**Acute ethanol binge versus saline in liver lipids of high-fat-fed female fat-1 transgenic mice**

Female fat-1 transgenic mice were fed a 60% high-fat diet for 12 weeks; fat-1 is a C. elegans gene whose omega-3 desaturase raises tissue omega-3 fatty acids. On the final day the mice received either a single oral gavage of ethanol at 5 g/kg or the same volume of saline. Livers were collected 9 hours later, and lipids were profiled by HILIC × reversed-phase LC-MS in positive ion mode. A single large ethanol dose like this models binge drinking on top of diet-induced fatty liver.

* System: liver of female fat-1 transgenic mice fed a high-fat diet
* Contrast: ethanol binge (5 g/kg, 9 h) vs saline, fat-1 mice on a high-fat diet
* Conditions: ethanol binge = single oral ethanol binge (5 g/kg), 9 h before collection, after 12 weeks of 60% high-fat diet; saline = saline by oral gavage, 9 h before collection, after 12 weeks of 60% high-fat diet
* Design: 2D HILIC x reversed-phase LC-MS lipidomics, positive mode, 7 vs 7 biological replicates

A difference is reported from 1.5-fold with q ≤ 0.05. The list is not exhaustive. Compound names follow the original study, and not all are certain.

Of 954 compounds tested, 54 were higher and 35 lower in “ethanol binge” than in “saline”.

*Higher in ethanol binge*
molecule,factor,same direction in
PC 34:2;CHO,5.7x,7/7
TG 16:0_18:1_22:6;O,4.9x,7/7
PC 16:1_16:0,4.7x,7/7
DG 16:3_22:6,4.4x,7/7
PI 18:0_18:1,4.4x,7/7
PE 14:0_18:2,4.3x,7/7
TG 14:0_18:2_20:5;O3,4x,7/7
TG 16:0_18:2_22:6;O,4x,7/7
PI 36:5,3.8x,7/7
TG 14:0_18:2_22:6;O3,3.8x,7/7
PA 17:0_18:1,3.6x,7/7
TG 16:0_22:6_24:4,3.4x,7/7
DG 20:5_22:6,3.3x,7/7
TG 16:1_22:6_22:6,3.1x,7/7
TG 20:4_22:6_22:6,3x,6/7
PE 16:0_16:1,2.8x,7/7
DG 12:0_22:6,2.7x,7/7
TG 16:1_18:3_22:6,2.6x,7/7
TG 8:0_16:0_22:6,2.6x,7/7
DG 22:6_22:6,2.5x,7/7
PC 36:5,2.5x,7/7
PE 16:0_17:1,2.4x,7/7
TG 18:2_18:3_22:6,2.3x,7/7
TG 14:1_16:1_18:2,2.2x,7/7
PI 20:3_16:0,2.2x,7/7
PC 30:1,2.2x,7/7
PI 18:2_18:0,2.2x,7/7
PE 16:0_20:5,2.2x,7/7
PI 18:1_18:2,2.2x,7/7
PC 34:5,2.1x,7/7
PE 18:2_15:0,2.1x,7/7
TG 18:1_22:6_22:6,2.1x,6/7
DG 18:4_22:6,2.1x,7/7
PC 16:0_18:0CHO,2x,7/7
PE 16:1_18:1,2x,7/7
DG 18:3_22:6,2x,7/7
TG 18:1_22:4_22:6,2x,7/7
PI 22:6_16:0,1.9x,7/7
PE P-44:3,1.9x,7/7
PE 16:0_18:1,1.9x,7/7
PC 16:1_18:3,1.8x,7/7
PC 15:0_16:1,1.8x,7/7
DG 16:1_22:6,1.8x,7/7
PC 35:5,1.8x,7/7
TG 16:0_22:6_22:6,1.8x,6/7
TG 18:1_18:2_22:5,1.7x,7/7
PE 17:0_18:1,1.7x,7/7
DG 14:0_18:2,1.7x,6/7
TG 16:1_18:2_22:6,1.6x,7/7
PI 40:9,1.6x,7/7
TG 18:1_18:1_24:4,1.6x,7/7
PC 16:0_20:3,1.6x,6/7
PE 14:0_22:6,1.5x,7/7
PE 24:6_18:0,1.5x,7/7

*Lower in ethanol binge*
metabolite,factor,same direction in
PC 19:1_22:6,2.8x,6/7
CAR 20:1,2.3x,7/7
PC 18:2_22:4;COOH,2.2x,7/7
PC 18:0_20:4CHO,2.2x,7/7
PC 18:0_20:4;COOH,2.1x,6/7
PC 38:6,2.1x,7/7
PC 41:7,2x,7/7
PE O-34:0,2x,7/7
PC 18:1_22:6,2x,6/7
PC 40:7,2x,7/7
PC 39:4,2x,7/7
DG O-15:2_18:2,1.9x,7/7
PC 39:7,1.9x,7/7
PC 18:0_20:4,1.9x,7/7
Cer 20:2;O/18:0,1.9x,7/7
PC 41:6,1.9x,7/7
PC 42:7,1.8x,6/7
PC 39:6,1.8x,7/7
DG 18:1_22:6,1.7x,6/7
PC 17:0_20:4,1.7x,7/7
PC 18:0_22:6,1.7x,7/7
PC 18:0_20:3COOH,1.7x,7/7
Cer 18:1;O2/22:0,1.7x,7/7
PC 39:5,1.7x,6/7
PC 18:0_20:3,1.6x,7/7
PC 40:4,1.6x,7/7
PC 18:1_22:1;CHO,1.6x,7/7
PC 36:0,1.6x,7/7
Cer 20:1;O2/18:0,1.6x,7/7
PC 16:0_22:5COOH,1.6x,7/7
PC 35:2;COOH,1.6x,7/7
NAE 21:1,1.6x,7/7
PC 18:0_24:4,1.6x,7/7
PC 37:4,1.5x,7/7
PC 18:2_20:4,1.5x,7/7

Ethanol raised several DHA-containing triacylglycerols and diacylglycerols, some oxidized triacylglycerols, and several phosphatidylinositols such as PI 18:0_18:1. Many polyunsaturated phosphatidylcholines carrying 20:4 or 22:6 chains fell, including PC 38:6, PC 18:0_20:4 and PC 18:0_22:6. Only fat-1 animals are compared here, but the study reports that the lipids changed by ethanol were consistent between wild-type and fat-1 mice.